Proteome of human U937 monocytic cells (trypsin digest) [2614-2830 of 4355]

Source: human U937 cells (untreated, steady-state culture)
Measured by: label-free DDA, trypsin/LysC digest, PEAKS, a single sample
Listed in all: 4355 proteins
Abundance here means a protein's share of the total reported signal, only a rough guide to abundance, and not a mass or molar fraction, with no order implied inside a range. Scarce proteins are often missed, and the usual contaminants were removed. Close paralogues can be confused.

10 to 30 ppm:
ABCF3 (ATP-binding cassette sub-family F member 3)
ACADSB (Short/branched chain specific acyl-CoA dehydrogenase, mitochondrial)
ADAM17 (Disintegrin and metalloproteinase domain-containing protein 17)
ADGRA2 (Adhesion G protein-coupled receptor A2)
ADGRV1 (Adhesion G-protein coupled receptor V1)
ALCAM (CD166 antigen)
AP3M1 (AP-3 complex subunit mu-1)
ARL2 (ADP-ribosylation factor-like protein 2)
ARMT1 (Damage-control phosphatase ARMT1)
ATG7 (Ubiquitin-like modifier-activating enzyme ATG7)
AVL9 (Late secretory pathway protein AVL9 homolog)
BCKDHA (2-oxoisovalerate dehydrogenase subunit alpha, mitochondrial)
BCOR (BCL-6 corepressor)
BCS1L (Mitochondrial chaperone BCS1)
BFAR (Bifunctional apoptosis regulator)
BICD2 (Protein bicaudal D homolog 2)
C1orf174 (UPF0688 protein C1orf174)
CASP3 (Caspase-3)
CCDC88A (Girdin)
CCNT1 (Cyclin-T1)
CDCA8 (Borealin)
CDK17 (Cyclin-dependent kinase 17)
CDK9 (Cyclin-dependent kinase 9)
CDKAL1 (Threonylcarbamoyladenosine tRNA methylthiotransferase)
CENPU (Centromere protein U)
CEP43 (Centrosomal protein 43)
CHEK2 (Serine/threonine-protein kinase Chk2)
CIB1 (Calcium and integrin-binding protein 1)
CLNS1A (Methylosome subunit pICln)
CLP1 (Polyribonucleotide 5'-hydroxyl-kinase Clp1)
CNOT11 (CCR4-NOT transcription complex subunit 11)
COG1 (Conserved oligomeric Golgi complex subunit 1)
COPS8 (COP9 signalosome complex subunit 8)
COQ9 (Ubiquinone biosynthesis protein COQ9, mitochondrial)
COX7A2L (Cytochrome c oxidase subunit 7A2-like, mitochondrial)
CPM (Carboxypeptidase M)
CPNE2 (Copine-2)
CRACR2A (EF-hand calcium-binding domain-containing protein 4B)
CRAT (Carnitine O-acetyltransferase)
CRYL1 (Lambda-crystallin homolog)
CZIB (CXXC motif containing zinc binding protein)
DAD1 (Dolichyl-diphosphooligosaccharide--protein glycosyltransferase subunit DAD1)
DDX19A (ATP-dependent RNA helicase DDX19A)
DHX37 (Probable ATP-dependent RNA helicase DHX37)
DHX8 (ATP-dependent RNA helicase DHX8)
DIAPH2 (Protein diaphanous homolog 2)
DIP2B (Disco-interacting protein 2 homolog B)
DNAJC5 (DnaJ homolog subfamily C member 5)
DNPEP (Aspartyl aminopeptidase)
DUS3L (tRNA-dihydrouridine(47) synthase [NAD(P)(+)]-like)
EHMT1 (Histone-lysine N-methyltransferase EHMT1)
ELOVL1 (Very long chain fatty acid elongase 1)
EMC6 (ER membrane protein complex subunit 6)
ERC1 (ELKS/Rab6-interacting/CAST family member 1)
FAHD1 (Oxaloacetate tautomerase FAHD1, mitochondrial)
FAM120B (Constitutive coactivator of peroxisome proliferator-activated receptor gamma)
FAM234A (Protein FAM234A)
FBXO6 (F-box only protein 6)
FDX1 (Adrenodoxin, mitochondrial)
FOXP4 (Forkhead box protein P4)
FRG1 (Protein FRG1)
FXR2 (RNA-binding protein FXR2)
GABARAPL1 (Gamma-aminobutyric acid receptor-associated protein-like 1)
GADD45GIP1 (Large ribosomal subunit protein mL64)
GATB (Glutamyl-tRNA(Gln) amidotransferase subunit B, mitochondrial)
GCA (Grancalcin)
GIPC1 (PDZ domain-containing protein GIPC1)
GOLPH3 (Golgi phosphoprotein 3)
GPATCH8 (G patch domain-containing protein 8)
GPHN (Gephyrin)
GRB10 (Growth factor receptor-bound protein 10)
GSK3A (Glycogen synthase kinase-3 alpha)
GSTCD (Glutathione S-transferase C-terminal domain-containing protein)
H6PD (GDH/6PGL endoplasmic bifunctional protein)
HDDC3 (Guanosine-3',5'-bis(diphosphate) 3'-pyrophosphohydrolase MESH1)
HDLBP (Vigilin)
HERC2 (E3 ubiquitin-protein ligase HERC2)
HMG20B (SWI/SNF-related matrix-associated actin-dependent regulator of chromatin subfamily E member 1-related)
HSD17B12 (Very-long-chain 3-oxoacyl-CoA reductase)
ILVBL (2-hydroxyacyl-CoA lyase 2)
IMMT (MICOS complex subunit MIC60)
INCENP (Inner centromere protein)
INTS4 (Integrator complex subunit 4)
INTS7 (Integrator complex subunit 7)
ITSN1 (Intersectin-1)
KDM1B (Lysine-specific histone demethylase 2)
KHDC4 (KH homology domain-containing protein 4)
KIF23 (Kinesin-like protein KIF23)
KPNA4 (Importin subunit alpha-3)
KYAT3 (Kynurenine--oxoglutarate transaminase 3)
LAT2 (Linker for activation of T-cells family member 2)
LGALS8 (Galectin-8)
MARCHF5 (E3 ubiquitin-protein ligase MARCHF5)
MAZ (Myc-associated zinc finger protein)
MCU (Calcium uniporter protein, mitochondrial)
MED6 (Mediator of RNA polymerase II transcription subunit 6)
MIEN1 (Migration and invasion enhancer 1)
MMTAG2 (Multiple myeloma tumor-associated protein 2)
MORC3 (MORC family CW-type zinc finger protein 3)
MPDU1 (Mannose-P-dolichol utilization defect 1 protein)
MRPL10 (Large ribosomal subunit protein uL10m)
MRPL23 (Large ribosomal subunit protein uL23m)
MRPL30 (Large ribosomal subunit protein uL30m)
MRPL34 (Large ribosomal subunit protein bL34m)
MRPS7 (Small ribosomal subunit protein uS7m)
MRRF (Ribosome-recycling factor, mitochondrial)
MTCH1 (Mitochondrial carrier homolog 1)
MTMR12 (Myotubularin-related protein 12)
MTR (Methionine synthase)
MYADM (Myeloid-associated differentiation marker)
NARS2 (Asparaginyl-tRNA synthetase)
NCAPH (Condensin complex subunit 2)
NCDN (Neurochondrin)
NCF1 (Neutrophil cytosol factor 1)
NDUFA13 (NADH dehydrogenase [ubiquinone] 1 alpha subcomplex subunit 13)
NDUFAF7 (Protein arginine methyltransferase NDUFAF7, mitochondrial)
NEO1 (Neogenin)
NFKBIE (NF-kappa-B inhibitor epsilon)
NGDN (Neuroguidin)
NHEJ1 (Non-homologous end-joining factor 1)
NOL10 (Nucleolar protein 10)
NOL9 (Polynucleotide 5'-hydroxyl-kinase NOL9)
NUBP1 (Cytosolic Fe-S cluster assembly factor NUBP1)
NUCB1 (Nucleobindin-1)
NUFIP2 (FMR1-interacting protein NUFIP2)
NUMA1 (Nuclear mitotic apparatus protein 1)
NUP107 (Nuclear pore complex protein Nup107)
ODF2 (Outer dense fiber protein 2)
OSGEP (tRNA N6-adenosine threonylcarbamoyltransferase)
PANK4 (4'-phosphopantetheine phosphatase)
PCID2 (PCI domain-containing protein 2)
PFKP (ATP-dependent 6-phosphofructokinase, platelet type)
PINX1 (PIN2/TERF1-interacting telomerase inhibitor 1)
PLXNC1 (Plexin-C1)
PMS1 (PMS1 protein homolog 1)
POLR2F (DNA-directed RNA polymerases I, II, and III subunit RPABC2)
POLR3A (DNA-directed RNA polymerase III subunit RPC1)
POLR3C (DNA-directed RNA polymerase III subunit RPC3)
PPP4C (Serine/threonine-protein phosphatase 4 catalytic subunit)
PPP4R1 (Serine/threonine-protein phosphatase 4 regulatory subunit 1)
PRKCI (Protein kinase C iota type)
PRP4K (Serine/threonine-protein kinase PRP4 homolog)
PRPS1 (Ribose-phosphate pyrophosphokinase 1)
PRPSAP1 (Phosphoribosyl pyrophosphate synthase-associated protein 1)
PTCD3 (Small ribosomal subunit protein mS39)
PUM1 (Pumilio homolog 1)
PURA (Transcriptional activator protein Pur-alpha)
QDPR (Dihydropteridine reductase)
R3HDM1 (R3H domain-containing protein 1)
RAB31 (Ras-related protein Rab-31)
RAB32 (Ras-related protein Rab-32)
RAC1 (Ras-related C3 botulinum toxin substrate 1)
RAF1 (RAF proto-oncogene serine/threonine-protein kinase)
RANGRF (Ran guanine nucleotide release factor)
REPIN1 (DNA-binding protein REPIN1)
RHOT2 (Mitochondrial Rho GTPase 2)
RPF1 (Ribosome production factor 1)
RPL37 (Large ribosomal subunit protein eL37)
RPP25 (Ribonuclease P protein subunit p25)
RTCA (RNA 3'-terminal phosphate cyclase)
RXRB (Retinoic acid receptor RXR-beta)
SACS (Sacsin)
SAFB2 (Scaffold attachment factor B2)
SCARB1 (Scavenger receptor class B member 1)
SCO2 (Protein SCO2 homolog, mitochondrial)
SEC23IP (SEC23-interacting protein)
SEC31A (Protein transport protein Sec31A)
SGTB (Small glutamine-rich tetratricopeptide repeat-containing protein beta)
SKIC2 (Superkiller complex protein 2)
SLC25A19 (Mitochondrial thiamine pyrophosphate carrier)
SLC39A10 (Zinc transporter ZIP10)
SLC39A6 (Zinc transporter ZIP6)
SLITRK2 (SLIT and NTRK-like protein 2)
SMG1 (Serine/threonine-protein kinase SMG1)
SMU1 (WD40 repeat-containing protein SMU1)
SMYD5 (Protein-lysine N-trimethyltransferase SMYD5)
SPEN (Msx2-interacting protein)
SRFBP1 (Serum response factor-binding protein 1)
STAM2 (Signal transducing adapter molecule 2)
STRN4 (Striatin-4)
SUDS3 (Sin3 histone deacetylase corepressor complex component SDS3)
SUZ12 (Polycomb protein SUZ12)
SYNE3 (Nesprin-3)
TAF10 (Transcription initiation factor TFIID subunit 10)
TANGO6 (Transport and Golgi organization protein 6 homolog)
TAP2 (Antigen peptide transporter 2)
TDP1 (Tyrosyl-DNA phosphodiesterase 1)
TELO2 (Telomere length regulation protein TEL2 homolog)
THEM4 (Acyl-coenzyme A thioesterase THEM4)
THEM6 (Protein THEM6)
THEMIS2 (Protein THEMIS2)
TIMM10 (Mitochondrial import inner membrane translocase subunit Tim10)
TKFC (Triokinase/FMN cyclase)
TMEM128 (Transmembrane protein 128)
TMEM263 (Transmembrane protein 263)
TRABD (TraB domain-containing protein)
TRIM56 (E3 ubiquitin-protein ligase TRIM56)
TRIP10 (Cdc42-interacting protein 4)
TRMT1 (tRNA (guanine(26)-N(2))-dimethyltransferase)
UACA (Uveal autoantigen with coiled-coil domains and ankyrin repeats)
UBXN7 (UBX domain-containing protein 7)
UFL1 (E3 UFM1-protein ligase 1)
UPF2 (Regulator of nonsense transcripts 2)
UQCRB (Cytochrome b-c1 complex subunit 7)
VKORC1L1 (Vitamin K epoxide reductase complex subunit 1-like protein 1)
VLDLR (Very low-density lipoprotein receptor)
VPS13A (Intermembrane lipid transfer protein VPS13A)
VPS51 (Vacuolar protein sorting-associated protein 51 homolog)
VTA1 (Vacuolar protein sorting-associated protein VTA1 homolog)
VWA8 (von Willebrand factor A domain-containing protein 8)
WASHC5 (WASH complex subunit 5)
XPO4 (Exportin-4)
ZBTB44 (Zinc finger and BTB domain-containing protein 44)
ZC3H8 (Zinc finger CCCH domain-containing protein 8)
ZNF622 (Cytoplasmic 60S subunit biogenesis factor ZNF622)
ZNRD2 (Protein ZNRD2)
ZZEF1 (Zinc finger ZZ-type and EF-hand domain-containing protein 1)